Mus musculus Bis(monoacylglycero)phosphate synthase CLN5 (Cln5) [Q3UMW8]

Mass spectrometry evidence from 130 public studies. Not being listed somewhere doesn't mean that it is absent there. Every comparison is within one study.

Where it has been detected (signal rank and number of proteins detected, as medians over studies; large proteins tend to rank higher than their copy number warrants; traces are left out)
* splenic red pulp macrophages | #1200 of 6400 (1 study)
* liver-recruited macrophages | #1200 of 4600 (1 study)
* alveolar macrophages | #1300 of 4000 (1 study)
* urine | #900 of 2000 (1 study)
* podocytes | #1800 of 7400 (1 study)
* preosteoclasts | #1600 of 5600 (1 study)
* liver sinusoidal endothelial cells | #2000 of 6500 (1 study)
* macrophages | #1800 of 5500 (2 studies, 1400 to 2300)
* bone marrow-derived macrophages | #2400 of 6200 (7 studies, 680 to 2700)
* C2C12 myotubes | #2300 of 5400 (2 studies, 1700 to 2900)
* B16 cells | #2300 of 5600 (1 study)
* cultured microglia | #2600 of 7000 (1 study)
* saliva | #1500 of 2200 (1 study)
* bone marrow-derived dendritic cells | #1700 of 2600 (1 study)
* bone marrow-derived dendritic cells (Mus musculus with Murine coronavirus) | #1700 of 2600 (1 study)
* Hoxb8-derived macrophages | #2400 of 5100 (2 studies, 2000 to 2800)
* spinal cord macrophages | #3100 of 8400 (1 study)
* liver endothelial cells | #2200 of 4100 (1 study)
* lung fibroblasts | #2900 of 7100 (1 study)
* tenocytes | #2800 of 6200 (1 study)
* gonadal white adipocytes | #3200 of 7600 (1 study)
* fibroblasts | #3300 of 7900 (1 study)
* brown adipose tissue | #2900 of 6300 (2 studies, 2900 to 3000)
* blood basophils | #2300 of 3700 (1 study)
* C2C12 cells | #3200 of 7200 (1 study)
* pluripotent stem cells | #3300 of 7000 (1 study)
* microglia | #3100 of 6100 (8 studies, middle half 2400 to 3500)
* RAW264.7 cells | #2700 of 4500 (2 studies, 1400 to 4000)
* visceral adipose tissue | #3800 of 8700 (1 study)
* spleen | #3700 of 8100 (5 studies, 3500 to 4400)
* astrocytes | #3400 of 6800 (2 studies, 2400 to 4400)
* GT1-7 cells | #2500 of 3700 (1 study)
* IMG microglial cells | #3800 of 7700 (2 studies, 3400 to 4100)
* Th17 cells | #3300 of 6000 (1 study)
* embryonic fibroblasts | #3700 of 7500 (6 studies, 2500 to 4400)
* nucleus pulposus | #2800 of 4300 (1 study)
* skin fibroblasts | #3300 of 5400 (1 study)
* subcutaneous adipose tissue | #4200 of 8700 (1 study)
* calvarial osteoblasts | #3100 of 4800 (1 study)
* bone marrow inflammatory monocytes | #3800 of 6700 (1 study)
* immortalized macrophages | #3300 of 4900 (1 study)
* colon epithelial cells | #4000 of 7300 (2 studies, 3900 to 4200)
* peritoneal macrophages | #3900 of 6800 (1 study)
* B16-F10 cells | #4100 of 7400 (1 study)
* CD8+ T cells | #4200 of 7700 (4 studies, 3400 to 5300)
* paw skin | #4100 of 6900 (2 studies, 4000 to 4100)
* spinal cord stem cell cultures | #4300 of 7700 (1 study)
* jejunum | #4400 of 7600 (2 studies, 2000 to 6800)
* blood myeloid cells | #3900 of 6000 (1 study)
* liver | #4000 of 6400 (15 studies, middle half 3500 to 4500)
* pancreas | #4600 of 7900 (1 study)
* gonadal adipose tissue | #4200 of 6400 (1 study)
* hippocampus | #4400 of 6800 (1 study)
* lung | #4400 of 6800 (6 studies, 1900 to 6000)
* retina | #4700 of 7300 (1 study)
* Th2 cells | #4700 of 7200 (2 studies, 4600 to 4700)
* BV-2 cells | #5000 of 8100 (1 study)
* ML-1 cells | #4600 of 7000 (1 study)
* kidney tubules | #4600 of 6600 (1 study)
* lymph node T cells | #4800 of 7000 (1 study)
* B cells | #5000 of 7500 (1 study)
* embryonic stem cells | #4900 of 7200 (1 study)
* large intestine | #5100 of 7300 (1 study)
* neuroblastoma tumor | #5600 of 8200 (2 studies, 4400 to 6700)
* striatum | #5500 of 7800 (1 study)
* dorsal root ganglion | #5800 of 8800 (2 studies, 5400 to 6200)

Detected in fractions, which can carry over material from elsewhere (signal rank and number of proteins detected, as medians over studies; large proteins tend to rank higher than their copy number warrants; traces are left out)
* 9091 pancreatic cancer cells, culture medium | #540 of 2700 (1 study)
* 8661 pancreatic cancer cells, culture medium | #650 of 2600 (1 study)
* bone marrow, membranes | #2400 of 8500 (1 study)

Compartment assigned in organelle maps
* lysosome | E14TG2a cells

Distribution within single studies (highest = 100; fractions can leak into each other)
* cultured microglia 100, BV-2 cells 18, microglia 17
* fractions of 4T1 cells: motile vesicles 100, blebbisomes 19, 2800 g pellet 12, large extracellular vesicles 11, down to small extracellular vesicles 6

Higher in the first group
* primary B cells from mouse lymph nodes | activated vs naive | 5.1× (n=3)
* CD19+ B cells sorted from lymph nodes of adult C57BL/6 mice | LPS and IL-4 (24 h) vs naive | 3.2× (n=3)
* B cells purified from lymph nodes of adult C57BL/6 mice | anti-CD40 + IL-4 (40 h) vs naive | 2.8× (n=3)
* B cells purified from lymph nodes of adult C57BL/6 mice | anti-IgM + anti-CD40 + IL-4 (40 h) vs naive | 3.1× (n=3)
* B cells purified from lymph nodes of adult C57BL/6 mice | anti-IgM + IL-4 (40 h) vs naive | 2.8× (n=3)
* cytoplasmic fraction of bone marrow cells from INR leukemic mice co-cultured with bone marrow endothelial cells | Compound 27 Elovl1 inhibitor (5 days) vs vehicle | 1.9× (n=3)
* membrane fraction of bone marrow cells from INR leukemic mice co-cultured with bone marrow endothelial cells | Compound 27 Elovl1 inhibitor (7 days) vs vehicle | 1.5× (n=3)
* cerebrospinal fluid of 3-month-old C57BL/6J mice | pexidartinib (PLX3397) microglia depletion vs untreated control | 2× (n=9)
* mouse embryonic stem cell-derived gastruloids | 120 h vs 0 h | quantified only in 120 h (n=3)
* medium conditioned for 24 h by gonadal white adipose tissue adipocytes from high-fat-diet-fed mice | medium from Atg7 knockout adipocytes vs medium from wild type adipocytes, both on high-fat diet | 1.6× (n=4)
* mouse Hepa1-6 hepatoma cells | 6-AN/Cys@ZIF-8 (24 h) vs untreated | 1.9× (n=4)
* primary hepatocytes isolated from mouse liver, cultured | Lrrc58 siRNA A vs scramble siRNA | 1.5× (n=5)
* cultured mouse keratinocytes co-cultured with dermal fibroblasts | Foxn1 overexpression vs GFP control, both in normoxia | 1.8×
* cultured mouse keratinocytes co-cultured with dermal fibroblasts | Foxn1 overexpression vs GFP control, both in hypoxia | 1.5×
* liver of adult male CD2F1 mice | C26 tumour-bearing cachexia vs PBS control, both vehicle-treated | 1.6× (n=4)
* lung tissue of mice | bleomycin-induced fibrosis at day 28 vs healthy day 0 | 1.8× (n=4)
* quiescent primary lung fibroblasts from mice, grown to confluence in culture | 450 mOsm/l medium vs 350 mOsm/l control, both at 37 °C | 1.4× (n=2)
* macrophages differentiated in culture from mouse Hoxb8 progenitors with M-CSF | LPS (100 ng/ml, 24 h) vs untrained | 1.7× (n=4)
* cultured primary mouse mast cells | IgE and IL-4 vs untreated | 1.8× (n=4)
* cultured primary mouse mast cells | IgE, IL-4 and IL-33 vs untreated | 1.9× (n=4)
* mouse embryonic fibroblast (MEF) cells | osmotic stress (sucrose 450 mosm/L, 24 h) vs control medium, both Bpgm knockdown | quantified only in siBPGM osmotic (n=5)
* CD11b-positive microglia isolated from cerebrum of mice | APP NL-G-F knock-in vs wild type, 12 months old | 1.5× (n=3)

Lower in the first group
* secreted proteins in concentrated culture supernatant of mouse 9091 pancreatic cancer cells | trametinib plus nintedanib (3 days) vs untreated | 4.1× (n=3)
* secreted proteins in concentrated culture supernatant of mouse 9091 pancreatic cancer cells | trametinib plus nintedanib (7 days) vs untreated | 3.2× (n=3)
* FACS-sorted blood progenitor cells from mice | GATA-2 -77 enhancer mutant vs wild type | 2.3× (n=3)
* primary CD4+ T cells from mice transduced with an empty vector | CD3/CD28 activation for 48 h vs non-stimulated, empty vector | 1.5× (n=4)
* EpCAM+ colonic epithelial cells sorted from distal colon of C57BL/6 mice | wild-type C. rodentium-attached cells (6 dpi) vs uninfected | 1.7× (n=3)
* EpCAM+ colonic epithelial cells sorted from distal colon of C57BL/6 mice | CRM12 C. rodentium-attached cells (6 dpi) vs uninfected | 1.5× (n=3)
* mouse E14Tg2a embryonic stem cells | serum/LIF steady state vs 2iL ground state | quantified only in 2iL ground state (n=3)
* mouse E14Tg2a embryonic stem cells | epiblast-like stem cells (72 h) vs 2iL ground state | quantified only in 2iL ground state (n=3)
* mouse E14Tg2a embryonic stem cells | 2iL to serum/LIF for 1 day vs 2iL | quantified only in 2iL ground state (n=3)
* mouse E14Tg2a embryonic stem cells | 2iL to serum/LIF for 3 days vs 2iL | quantified only in 2iL ground state (n=3)
* mouse E14Tg2a embryonic stem cells | 2iL to serum/LIF for 7 days vs 2iL | quantified only in 2iL ground state (n=3)
* immortalized mouse macrophages with CRISPR MARCKS knockout | LPS (24 h) vs untreated, in MARCKS knockout cells | 1.7× (n=3)
* intestinal epithelial cells isolated from the colon of mice | wild-type Citrobacter rodentium infection vs uninfected | 1.5× (n=2)
* kidney of C57BL/6J mice | 4 weeks vs 1 week of age | 1.7× (n=10)

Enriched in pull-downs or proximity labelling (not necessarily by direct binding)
* anti-HA pull-downs from immortalized mouse embryonic fibroblasts | LysoTag lysosome IP vs mock IP, wild-type VPS35 | 25× (n=6)
* anti-HA pull-downs from immortalized mouse embryonic fibroblasts | LysoTag lysosome IP vs mock IP, VPS35 D620N | 44× (n=6)
* anti-HA pull-downs from homozygous VPS35 D620N knock-in mouse embryonic fibroblasts | LysoTag lysosome IP vs mock IP | 19× (n=6)
* TurboID streptavidin pull-downs from mouse embryonic fibroblast cells | TurboID pull-down vs general negative control | 2.7× (n=5)
* lysosomal immunoprecipitates from doxycycline-inducible Cas9 mouse embryonic fibroblasts expressing TMEM192 tags | TMEM192-3xHA Lyso-IP vs TMEM192-2xFlag control IP | 4.5× (n=4)
* lysosome immunoprecipitates from liver of adult mice | LysoTag (L+) lysosome IP vs control (L-) IP | 49× (n=3)
* anti-HA lysosome immunoprecipitates from mouse Neuro-2a neuroblastoma cells | TMEM192-3xHA anti-HA LysoIP vs untagged background, cells without human APOE | 20× (n=3)
* anti-HA lysosome immunoprecipitates from mouse Neuro-2a neuroblastoma cells | TMEM192-3xHA anti-HA LysoIP vs untagged background, cells expressing human APOE3 | 230× (n=3)
* anti-HA lysosome immunoprecipitates from mouse Neuro-2a neuroblastoma cells | TMEM192-3xHA anti-HA LysoIP vs untagged background, cells expressing human APOE4 | 51× (n=3)

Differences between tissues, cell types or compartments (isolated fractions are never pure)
* extracellular vesicles from mouse 4T1 breast cancer cells | MoVes vs small EVs | 18× higher (n=3)
* extracellular vesicles from mouse 4T1 breast cancer cells | MoVes vs large EVs | 7.7× higher (n=3)
* Mus musculus | cTECs vs mTECs | 1.5× lower (n=3)